**Dmel\CG10565 (DnaJ homolog subfamily C member 2) in Drosophila melanogaster**

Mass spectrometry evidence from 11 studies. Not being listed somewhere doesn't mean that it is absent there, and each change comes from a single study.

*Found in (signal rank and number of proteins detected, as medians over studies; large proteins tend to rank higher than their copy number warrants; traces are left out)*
embryo  no. 340 of 1600 (1 study)
testis  no. 710 of 5700 (1 study)
S2R+ cells  no. 1000 of 4200 (1 study)
S2 cells (Drosophila melanogaster with Cricket paralysis virus)  no. 720 of 1400 (1 study)
S2 cells  no. 740 of 1400 (1 study)
larva  no. 1600 of 5100 (2 studies, 1100 to 2200)
prepupa  no. 1900 of 6900 (1 study)
head  no. 2800 of 5800 (2 studies, 2000 to 3600)

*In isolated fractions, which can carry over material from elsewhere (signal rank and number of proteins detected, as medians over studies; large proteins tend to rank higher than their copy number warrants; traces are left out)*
L2-4 cells, soluble nuclear extract  no. 420 of 3800 (1 study)
L2-4 cells, chromatin  no. 450 of 3400 (1 study)
L2-4 cells, cytoplasm  no. 690 of 3300 (1 study)
L2-4 cells, membranes  no. 1000 of 3900 (1 study)

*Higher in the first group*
P. entomophila infection (16 h) vs uninfected, in dissected guts of adult female Drosophila melanogaster: 1.7× (n=5)

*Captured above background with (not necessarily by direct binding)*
cytosolic V5-TurboID vs lacZ without TurboID, in NeutrAvidin pull-downs of biotinylated proteins from fat body of Drosophila melanogaster larvae 6 h after wing imaginal disc ablation: 37× (n=3)